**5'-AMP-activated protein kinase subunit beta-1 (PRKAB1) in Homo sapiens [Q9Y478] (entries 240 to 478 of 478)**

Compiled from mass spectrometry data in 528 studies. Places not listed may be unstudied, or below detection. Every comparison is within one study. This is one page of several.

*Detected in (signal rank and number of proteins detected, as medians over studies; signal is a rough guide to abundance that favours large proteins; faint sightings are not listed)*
U-87 MG cells — no. 4100 of 7900 (2 studies, 3700 to 4500)
HEL92.1.7 cells — no. 3600 of 5800 (1 study)
SNU-387 cells — no. 3700 of 6300 (2 studies, 2800 to 4600)
U937 cells — no. 4000 of 7300 (1 study)
anterior lens capsule — no. 3500 of 5500 (1 study)
MEG-01 cells — no. 4000 of 7300 (2 studies, 3300 to 4700)
HAP1 cells — no. 4200 of 8100 (4 studies, 3700 to 5700)
kidney tubular epithelial cells — no. 4500 of 9200 (1 study)
SW1463 cells — no. 4400 of 8600 (1 study)
THP-1 cells — no. 3700 of 6000 (5 studies, 1400 to 3800)
monocyte-derived macrophages — no. 3600 of 5700 (2 studies, 3400 to 3800)
HT-29 cells — no. 4600 of 9400 (2 studies, 4300 to 4900)
cultured cancer cells — no. 4300 of 8300 (1 study)
PNT1A cells — no. 3500 of 5300 (1 study)
bronchial epithelial cells (Homo sapiens with Severe acute respiratory syndrome-related coronavirus) — no. 3500 of 5400 (1 study)
pluripotent stem cells — no. 3600 of 5600 (1 study)
kidney endothelial cells — no. 4400 of 8500 (1 study)
HT-1080 cells — no. 3900 of 6500 (2 studies, 2700 to 5000)
OPM-2 cells — no. 4300 of 8100 (1 study)
SET-2 cells — no. 3700 of 5900 (1 study)
OCI-AML5 cells — no. 3700 of 5900 (1 study)
Ewing sarcoma xenograft tumors (Homo sapiens with Mus musculus) — no. 3600 of 5600 (1 study)
peripheral blood leukemia cells — no. 3600 of 5700 (2 studies, 3500 to 3800)
lung tumor — no. 3900 of 6600 (3 studies, 2900 to 4800)
SIG-M5 cells — no. 3700 of 5800 (1 study)
naive T cells — no. 3500 of 5400 (1 study)
1321N1 cells — no. 5000 of 11000 (1 study)
brain — no. 3600 of 5500 (2 studies, 3200 to 4000)
dermal fibroblasts — no. 3700 of 5800 (6 studies, 2300 to 3900)
HFFF2 cells (Homo sapiens with Human betaherpesvirus 5) — no. 4000 of 6800 (1 study)
jejunal enterocytes — no. 3800 of 6200 (1 study)
trophectoderm-like cells — no. 4500 of 8600 (1 study)
T cells — no. 3500 of 5100 (1 study)
TT cells — no. 4400 of 8100 (1 study)
H441 cells — no. 4300 of 7700 (2 studies, 4200 to 4400)
osteosarcoma cells — no. 4100 of 7100 (1 study)
cerebral cortex — no. 3700 of 5600 (1 study)
cholangiocytes — no. 4200 of 7500 (1 study)
pancreatic cancer cells — no. 3900 of 6300 (1 study)
MOLT-4 cells — no. 3900 of 6100 (1 study)
ML-2 cells — no. 3800 of 5800 (1 study)
SEM cells — no. 4500 of 8100 (1 study)
bronchial epithelial cells (Homo sapiens with Severe acute respiratory syndrome coronavirus 2) — no. 3600 of 5400 (1 study)
HL-60 cells — no. 3700 of 5600 (2 studies, 3600 to 3800)
peripheral blood AML blasts — no. 3700 of 5500 (1 study)
HFF-1 cells (Homo sapiens with Human betaherpesvirus 5) — no. 3500 of 5100 (1 study)
HUVEC-CS cells — no. 3800 of 5900 (1 study)
BJ-5ta cells — no. 4000 of 6400 (1 study)
RS4;11 cells — no. 3800 of 5800 (1 study)
iPSC-derived astrocytes — no. 4200 of 6900 (3 studies, 3600 to 4700)
HepG2 cells — no. 4500 of 8000 (10 studies, middle half 3900 to 4700)
SK-MEL-28 cells — no. 5300 of 11000 (1 study)
MCF7 and T47D cells — no. 4400 of 7400 (1 study)
PLB-985 cells — no. 3900 of 5900 (1 study)
hTERT RPE-1 cells — no. 4500 of 7800 (2 studies, 4300 to 4700)
SK-MEL-2 cells — no. 4100 of 6600 (1 study)
brain endothelial cells — no. 4700 of 8500 (1 study)
MCF10A cells — no. 4700 of 8400 (2 studies, 4300 to 5000)
colon cancer cells — no. 4000 of 6100 (1 study)
jejunal mucosa — no. 4100 of 6400 (1 study)
osteoblasts — no. 4300 of 7100 (1 study)
EOL-1 cells — no. 4000 of 5900 (1 study)
aortic endothelial cells — no. 4800 of 8600 (1 study)
SK-MEL-147 cells — no. 4600 of 8000 (1 study)
KG-1a cells — no. 4000 of 6000 (1 study)
HCT116 cells — no. 4300 of 6700 (11 studies, middle half 3300 to 5300)
double-positive cells — no. 4000 of 5800 (1 study)
induced neurons — no. 4600 of 7600 (3 studies, 3400 to 5300)
EGI-1 cells — no. 4000 of 5800 (1 study)
AML cells — no. 4200 of 6300 (2 studies, 4100 to 4200)
bone marrow mesenchymal stem cells — no. 4400 of 7100 (1 study)
OCI-AML3 cells — no. 4100 of 6000 (1 study)
giant cell tumor of bone cells — no. 4400 of 7000 (1 study)
skin organoid epidermis — no. 4400 of 7100 (1 study)
MM.1S cells — no. 4200 of 6400 (4 studies, 3400 to 4900)
iPSC-derived midbrain progenitor cells — no. 4300 of 6700 (1 study)
luminal progenitor cells — no. 4100 of 5800 (1 study)
NALM-6 cells — no. 4800 of 8100 (1 study)
melanoma cells — no. 4600 of 7400 (1 study)
cerebral organoids — no. 4600 of 7500 (3 studies, 2500 to 5300)
BLM cells — no. 4700 of 7700 (1 study)
KG-1 cells — no. 4200 of 6000 (1 study)
MDA-MB-468 cells — no. 4900 of 8200 (2 studies, 3700 to 6000)
ARPE-19 cells — no. 4900 of 8300 (1 study)
induced pluripotent stem cells — no. 4900 of 8000 (6 studies, 3100 to 5400)
A549 cells (Homo sapiens with Simian adenovirus Y25 with Severe acute respiratory syndrome coronavirus 2) — no. 4300 of 6400 (1 study)
BT-474 cells — no. 4200 of 6100 (3 studies, 3100 to 4200)
IMR-90 cells — no. 4700 of 7500 (1 study)
LNCaP cells — no. 4800 of 7600 (2 studies, 3700 to 5900)
BE(2)-C cells — no. 4700 of 7400 (1 study)
D283 Med cells — no. 5400 of 9600 (1 study)
MIA PaCa-2 cells — no. 4600 of 7000 (3 studies, 4300 to 5800)
medulloblastoma — no. 4700 of 7200 (1 study)
iPSC-derived neural cells — no. 5100 of 8300 (1 study)
liver sinusoidal endothelial cells — no. 4600 of 6800 (1 study)
embryoid bodies — no. 5500 of 9500 (1 study)
embryonic stem cells — no. 5500 of 9300 (2 studies, 5000 to 5900)
fibroblasts — no. 5000 of 7600 (1 study)
NCI-H929 cells — no. 5300 of 8500 (1 study)
22Rv1 cells — no. 4700 of 6700 (3 studies, 3400 to 4700)
white matter — no. 4800 of 6900 (1 study)
hippocampal graft (Homo sapiens with Mus musculus) — no. 5000 of 7600 (1 study)
BT-549 cells — no. 5000 of 7500 (1 study)
SaOS-2 cells — no. 4800 of 7000 (1 study)
A-498 cells — no. 5000 of 7400 (1 study)
iPSC-derived dopaminergic neurons — no. 5500 of 8800 (1 study)
WM239A cells — no. 5000 of 7100 (1 study)
293T cells (Homo sapiens with Severe acute respiratory syndrome coronavirus 2) — no. 5100 of 7600 (1 study)
293T cells — no. 5200 of 7600 (1 study)
PSN1 cells — no. 5600 of 8900 (1 study)
KYSE-270 cells — no. 5500 of 8300 (1 study)
LPS141 cells — no. 5500 of 8200 (1 study)
Merkel cell carcinoma xenograft tumor (Homo sapiens with Mus musculus) — no. 6300 of 11000 (1 study)
LP-1 cells — no. 5500 of 8100 (1 study)
MEL202 R625G-DEG cells — no. 5500 of 7900 (1 study)
A431 cells — no. 5500 of 7900 (1 study)
head and neck squamous cell carcinoma tumor — no. 6200 of 9200 (1 study)

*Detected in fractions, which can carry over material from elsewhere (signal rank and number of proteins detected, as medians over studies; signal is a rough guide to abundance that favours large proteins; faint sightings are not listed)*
neuroblastoma xenograft, plasma membrane — no. 1000 of 4400 (1 study)
fibroblasts, cytosol — no. 1200 of 6100 (1 study)
fibroblasts, cytosol (Homo sapiens with Murine respirovirus) — no. 1300 of 5900 (1 study)

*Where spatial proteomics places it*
cytosol — HEK293 cells, iPSC-CMs

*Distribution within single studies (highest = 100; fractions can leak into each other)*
autonomic ganglia cancer cell lines 100, haematopoietic and lymphoid cancer cell lines 81, kidney cancer cell lines 80, large intestine cancer cell lines 77, down to biliary tract cancer cell lines 38
MCF7 cells 100, LCC2 cells 74, HCC1954 cells 73, HCC70 cells 68, down to SK-BR-3 cells 46
UT-7 cells 100, SD-1 cells 69, HEL92.1.7 cells 64, SET-2 cells 61, down to U-937 cells 28
SK-MEL-1 cells 100, A375 cells 86, SK-MEL-3 cells 76, RPMI-7951 cells 54, down to SH-4 cells 24
COR-L24 cells 100, TT cells 52, KYSE-270 cells 22, SU.86.86 cells 14
HEK293T cells 100, U2OS cells 96, RPE1 cells 91, HCT116 cells 56
PLC/PRF/5 cells 100, SNU-182 cells 62, HuH-6 cells 59, HuH-1 cells 54, down to Hep3B cells 23
K562 cells 100, MCF7 cells 93, NCI-H2030 cells 74, SK-MEL-147 cells 66, down to NCI-H1975 cells 26
AsPC-1 cells 100, PANC-1 cells 56, Panc 10.05 cells 55, HPAC cells 26, down to MIA PaCa-2 cells 8
Jurkat cells 100, K562 cells 89, GAMG cells 55, A549 cells 48, down to MCF7 cells 13
PLC/PRF/5 cells 100, SNU-182 cells 62, Huh-6 cells 59, HuH-1 cells 55, down to PH5CM-LTb1 cells 7
NCI-H1437 cells culture medium 100, NCI-H23 cells culture medium 47, NCI-H1975 cells culture medium 23
fractions of neural stem cells: cytosol 100, whole 78, nucleus 36

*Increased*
human A375 melanoma cells | gemcitabine (20 nM, 24 h) vs untreated | 1.5x (n=3)
human A549 cells | NS1 G184R vs NS1 G184 virus (dsRNA-binding mutant, F103/M106 background) | 1.7x (n=6)
human A549 lung carcinoma cells | cisplatin vs dimethylformamide vehicle | 1.8x (n=5)
human bone marrow reticulocytes vs human circulating reticulocytes isolated from peripheral blood | bone marrow (immature) reticulocytes vs circulating reticulocytes | 2.5x (n=4)
human Calu-3 cells | SARS-CoV-2 infection (24 h) vs mock | 1.7x (n=3)
chronically stimulated human primary CD8+ T cells expanded in culture | TWS119 (7 µmol/L) vs DMSO | 2.3x (n=3)
human HAP1 cells | NUP58 hypomorphic mutant clones vs empty vector control, both early passage | 1.3x (n=3)
human HCT116 cells with auxin-inducible degron-tagged UPF1 | auxin-induced UPF1 depletion (15 h) vs DMSO | 1.5x (n=5)
human HCT116 cells with auxin-inducible degron-tagged UPF1 | auxin-induced UPF1 depletion (18 h) vs DMSO | 1.8x (n=5)
human HCT116 cells with auxin-inducible degron-tagged UPF1 | auxin-induced UPF1 depletion (24 h) vs DMSO | 1.8x (n=4)
human HEK293T cells | MG132 vs DMSO in cysteine-free medium | 1.8x (n=4)
human HT-1080 fibrosarcoma cells | miR-940 overexpression vs control pre-miR transfection | 2.1x (n=4)
human hTERT RPE-1 retinal pigment epithelial cells | ionizing radiation-induced senescence vs proliferating cells | 1.7x (n=4)
proliferative early-passage human IMR90 lung fibroblasts | Inflachromene (5 days) vs untreated | 1.6x (n=3)
proliferative early-passage human IMR90 lung fibroblasts | serum starvation (0.01% FBS, 1 day) vs complete medium | 1.8x (n=3)
H9 human embryonic stem cells differentiating into induced neurons by NGN2 induction | day 4 vs day 0 of neuronal differentiation | 1.6x (n=2)
H9 human embryonic stem cells differentiating into induced neurons by NGN2 induction | day 6 vs day 0 of neuronal differentiation | 1.7x (n=2)
H9 human embryonic stem cells differentiating into induced neurons by NGN2 induction | day 8 vs day 0 of neuronal differentiation | 1.9x (n=2)
H9 human embryonic stem cells differentiating into induced neurons by NGN2 induction | day 10 vs day 0 of neuronal differentiation | 1.7x (n=2)
H9 human embryonic stem cells differentiating into induced neurons by NGN2 induction | day 12 vs day 0 of neuronal differentiation | 1.9x (n=2)
human iPSC-derived cells carrying doxycycline-inducible NGN2, cultured feeder-free | day 7 of neuronal induction vs undifferentiated iPSCs | 1.6x (n=3)
human iPSC-derived cells carrying doxycycline-inducible NGN2, cultured feeder-free | day 14 of neuronal induction vs undifferentiated iPSCs | 2x (n=3)
human iPSC-derived cardiomyocytes | day 60 vs day 5 of maturation, wild type | 2.4x (n=3)
human iPSC-derived cardiomyocytes | day 60 vs day 5 of maturation, cTnC D65A mutant | 2.8x (n=3)
human induced pluripotent stem cells differentiated into keratinocytes in culture | day 17 of differentiation vs day 0 | 2.5x (n=5)
human KOLF2.1J iPSCs differentiated into neurons in culture | day 7 of neuronal differentiation vs undifferentiated iPSCs | 2x (n=5)
human KOLF2.1J iPSCs differentiated into neurons in culture | day 14 of neuronal differentiation vs undifferentiated iPSCs | 2.9x (n=5)
human KOLF2.1J iPSCs differentiated into neurons in culture | day 21 of neuronal differentiation vs undifferentiated iPSCs | 3.1x (n=5)
human KOLF2.1J iPSCs differentiated into neurons in culture | day 28 of neuronal differentiation vs undifferentiated iPSCs | 2.8x (n=5)
human Jurkat T cells | activation for 6 h vs unstimulated | 1.8x (n=3)
human Jurkat T cells | activation for 18 h vs unstimulated | 1.7x (n=3)
adjacent non-tumour kidney tissue from patients with chromophobe renal cell carcinoma | chromophobe renal cell carcinoma tumour vs adjacent healthy kidney tissue | 2.4x (n=10)
immortalized human KM155C25 skeletal muscle satellite cells | differentiation day 3 (72 h) vs proliferating myoblasts (day -1) | 1.5x (n=3)
immortalized human KM155C25 skeletal muscle satellite cells | differentiation day 4 (96 h) vs proliferating myoblasts (day -1) | 1.7x (n=3)
human LUHMES cells differentiated towards neurons in culture | day 15 of differentiation vs day 0, wild type | 3x (n=3)
human MCF7 breast cancer cells | long-term estrogen-deprived (LTED) vs parental, both serum-starved and unstimulated | 2.2x (n=3)
human MCF7 breast cancer cells | long-term estrogen-deprived (LTED) cells in their own estrogen-free medium vs parental cells in normal medium | 2.1x (n=3)
human MCF7 breast cancer cells | long-term estrogen deprivation vs parental regular medium | 2x (n=3)
human MDA-MB-231 triple-negative breast cancer cells | TR-57 (150 nM, 48 h) vs DMSO vehicle | 1.8x (n=11)
human PC3 prostate cancer cells vs human RWPE-1 benign prostate epithelial cells | PC3 prostate cancer cells vs benign RWPE-1 cells, both in MEM | 1.9x (n=3)
laser-microdissected cells from formalin-fixed prostate tissue of a patient with signet ring cell carcinoma | signet ring carcinoma cells vs non-cancerous epithelial cells | 1.7x (n=3)
human SEM B-cell acute lymphoblastic leukemia cells carrying an auxin-inducible degron on CTCF | CTCF degradation by IAA (48 h) vs untreated | 1.5x (n=3)
human SH-SY5Y neuroblastoma cells | differentiated vs undifferentiated, wild type | 1.5x (n=3)
human SH-SY5Y neuroblastoma cells | differentiation for 10 days vs undifferentiated, wild type | 1.5x (n=3)
full-thickness skin biopsies from leg wounds of healthy older adults | 2 days after wounding vs 1 day after wounding | 1.3x (n=14)
human pluripotent stem cells differentiating into cerebral organoids | 8 days vs 0 min of differentiation | 1.5x (n=4)
tissue-engineered human veins | reconditioning with whole blood vs decellularized | 1.5x (n=15)

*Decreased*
human A1847 ovarian cancer cells | thalidomide-degrader-resistant vs parental | 2.5x (n=4)
chromatin fraction of human BLaER1 cells | 6 h after induction vs uninduced, both DMSO vehicle | quantified only in 0 h DMSO (n=3)
human induced pluripotent stem cells 201B7 vs human dermal fibroblasts HDF1388 in culture | iPSC 201B7 vs parental dermal fibroblasts | 1.8x (n=3)
human NGN3-inducible iPSC-derived neurons (NGN3m line) differentiated in culture | day 5 vs day 3 of doxycycline-induced NGN3 differentiation | 1.5x (n=3)
human Ff-I01 iPSCs differentiated into hepatocyte-like cells in 2D culture | day 7 of differentiation vs day 0 iPSCs | 1.8x (n=3)
human Ff-I01 iPSCs differentiated into hepatocyte-like cells in 2D culture | day 9 of differentiation vs day 0 iPSCs | 1.6x (n=3)
human Ff-I01 iPSCs differentiated into hepatocyte-like cells in 2D culture | day 11 of differentiation vs day 0 iPSCs | 1.9x (n=3)
human Ff-I01 iPSCs differentiated into hepatocyte-like cells in 2D culture | day 13 of differentiation vs day 0 iPSCs | 2.2x (n=3)
human Ff-I01 iPSCs differentiated into hepatocyte-like cells in 2D culture | day 17 of differentiation vs day 0 iPSCs | 3.1x (n=2)
human LNCaP prostate cancer cells vs human RWPE-1 benign prostate epithelial cells | LNCaP prostate cancer cells vs benign RWPE-1 cells, both in MEM | 2.4x (n=3)
human MCF-7 breast cancer cells | 3T3-L1A-derived extracellular vesicles (2 µg/ml, 48 h) vs untreated | 1.7x (n=9)
in vitro differentiated human SGBS adipocytes | 10 µM TBBPA vs DMSO (8 days) | 1.5x (n=4)
in vitro differentiated human SGBS adipocytes | 10 µM TCBPA vs DMSO (8 days) | 1.5x (n=4)
human SK-MEL-2 melanoma cells | CDS2 knockout vs control sgRNA | 2.2x (n=4)
human WaGa Merkel cell carcinoma cells | TA shRNA knockdown vs no knockdown, both with doxycycline for 9 days | quantified only in control (n=3)

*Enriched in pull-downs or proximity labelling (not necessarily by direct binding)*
StrepTactin pull-downs from doxycycline-induced human HEK 293 cells overexpressing a Strep-HA-tagged bait | SLC4A4 pull-down vs GFP alone | quantified only in SLC4A4 (n=2)
streptavidin pull-downs of biotinylated proteins from human HEK293 DPP9 knockout Flp-In T-REx cells | HA-miniTurboID-DPP9 S730A pull-down vs cells without bait, both with thapsigargin | 8.9x (n=2)
Strep affinity pull-downs from human HEK293T cells | TwinStrep-AMPK alpha1 pull-down vs vector control pull-down | 310x (n=3)
streptavidin pull-downs from human HEK293T cells transiently expressing BirA* fusion proteins | BirA*-LSD1 pull-down vs BirA*-NLS | quantified only in LSD1 bait (n=3)
XO44 probe pull-downs from human MV4-11 cells | 1 µM XO44 probe vs no probe (DMSO only) | quantified only in Probe only (n=2)

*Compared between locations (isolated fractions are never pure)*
Homo sapiens | blood outgrowth endothelial cells vs umbilical vein endothelial cells, both untreated | 2.2x higher (n=3)
Homo sapiens CD4+ T cells | nucleus vs cytosol, resting cells | 4.6x lower (n=3)
Homo sapiens CD4+ T cells | membrane/organelle fraction vs cytosol, resting cells | 2.3x lower (n=3)
Homo sapiens | foreskin fibroblasts vs HS980 embryonic stem cells | 1.6x higher (n=3)
Homo sapiens | immortalized HCMEC/D3 cells vs primary HBMVEC | 1.5x higher (n=3)
Homo sapiens HEK293F cells | nuclear fraction vs cytoplasmic fraction | 1.8x lower (n=4)
extracellular vesicles from conditioned medium of human Jurkat cells | 100,000 g pellet vs 10,000 g pellet | 2.2x higher (n=3)
Homo sapiens | KURAMOCHI vs CAOV3 cells | 2.3x higher (n=6)
human neural stem cells | nucleus vs whole cell input | 2x lower (n=4)
human neural stem cells | nucleus vs cytosol | 2.6x lower (n=4)
Homo sapiens | skull vs pelvis | 3.6x lower (n=15)
Homo sapiens | fibroblast-like synoviocytes vs mesenchymal stromal cells | 1.5x higher (n=5)
Homo sapiens trophectoderm stem cells | extracellular vesicles vs whole cell lysate | 6.6x higher (n=6)

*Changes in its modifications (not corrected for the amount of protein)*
S108 phosphorylation (Q9Y478): human 5637 bladder cancer cells | hypoxia and glucose deprivation vs normoxia and glucose-replete | 8.9x higher (n=3)
S108 phosphorylation (Q9Y478): human 59M ovarian cancer cells | CT45 siRNA vs control siRNA, untreated | 1.7x lower (n=4)
S108 phosphorylation (Q9Y478): human 59M ovarian cancer cells | CT45 siRNA vs control siRNA, carboplatin | 1.8x lower (n=4)
S108 phosphorylation (Q9Y478): human HaCaT cells | 10% serum (10 min) vs untreated | 2.1x higher (n=4)
S108 phosphorylation (Q9Y478): human HCT116 cells | Salmonella infection (30 min) vs uninfected | 1.8x higher (n=3)
S108 phosphorylation (Q9Y478): left ventricle myocardium of adult humans | advanced heart failure vs non-failing control | 1.7x higher (n=8)
S108 phosphorylation (Q9Y478): human HMEC-1 microvascular endothelial cells | calcium ionophore-derived EVs (30 min) vs PBS | 2.3x lower (n=3)
S108 phosphorylation (Q9Y478): human MCF-7 breast cancer cells | FGF4 (1 h) vs untreated | 3.3x higher (n=3)
S108 phosphorylation (Q9Y478): human MCF7 breast cancer cells | tamoxifen-resistant (TAMR) vs parental, both serum-starved and unstimulated | 3.2x higher (n=3)
S108 phosphorylation (Q9Y478): human OVCAR5 ovarian cancer cells | cisplatin for 24 h vs untreated, V5-CT45 cells | 2.4x lower (n=4)
S108 phosphorylation (Q9Y478): differentiated human SGBS adipocytes at day 12 | 2 µM rosiglitazone vs solvent control | 5.3x higher (n=4)
S108 phosphorylation (Q9Y478): human pluripotent stem cells differentiating into cerebral organoids | 8 days vs 0 min of differentiation | 1.5x higher (n=4)
S108 phosphorylation (Q9Y478): human T24 bladder cancer cells | hypoxia and glucose deprivation vs normoxia and glucose-replete | 6.4x higher (n=3)
S170 phosphorylation (Q9Y478): human cardiac myocytes (HCM) in culture | 10% serum (10 min) vs untreated | 20x higher (n=4)
S182 phosphorylation (Q9Y478): human HMEC-1 microvascular endothelial cells | calcium ionophore-derived EVs (30 min) vs PBS | 1.9x lower (n=3)
S182 phosphorylation (Q9Y478): differentiated human SGBS adipocytes at day 12 vs human SGBS preadipocytes | differentiated adipocytes (solvent) vs preadipocytes | 2x higher (n=4)
S24 phosphorylation (Q9Y478): human retinal pigment epithelial cells | okadaic acid vs untreated | 1.4x lower (n=3)
S24 phosphorylation (Q9Y478): human pluripotent stem cells differentiating into cerebral organoids | 4 days vs 0 min of differentiation | 1.7x higher (n=4)
S24 phosphorylation (Q9Y478): human pluripotent stem cells differentiating into cerebral organoids | 8 days vs 0 min of differentiation | 2.2x higher (n=4)
S25 phosphorylation (Q9Y478): human pluripotent stem cells differentiating into cerebral organoids | 4 days vs 0 min of differentiation | 1.5x higher (n=4)
S25 phosphorylation (Q9Y478): human pluripotent stem cells differentiating into cerebral organoids | 8 days vs 0 min of differentiation | 2.3x higher (n=4)
S40 phosphorylation (Q9Y478): human RPE-1 retinal pigment epithelial cells | kinase-dead DYRK1A(K188R)-SFB vs wild-type DYRK1A-SFB overexpression | 2x higher (n=4)
S49 phosphorylation (Q9Y478): human PANC-1 pancreatic carcinoma cells | vvDD-IL2 vaccinia virus infection vs mock | 1.7x higher (n=4)
S96 phosphorylation (Q9Y478): human ML-1 cells | 10% serum (10 min) vs untreated | 14x higher (n=4)
T19 phosphorylation (Q9Y478): human BL-2 Burkitt lymphoma cells | 30 min anti-IgM stimulation vs unstimulated, both with DMSO solvent | 2.2x higher (n=2)